Cricetulus griseus Psma6 – Proteasome subunit alpha type

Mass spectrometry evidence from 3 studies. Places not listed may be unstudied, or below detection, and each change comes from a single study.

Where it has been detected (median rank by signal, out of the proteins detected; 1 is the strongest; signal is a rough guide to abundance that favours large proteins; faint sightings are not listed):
• CHO cells	rank 75 of 1100 (1 study)
• CHO-K1 cells	rank 300 of 820 (2 studies, 200 to 400)

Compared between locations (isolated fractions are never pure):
• Cricetulus griseus CHO-K1 cells | small extracellular vesicles vs microvesicles, late death phase | quantified only in EV late death (n=2)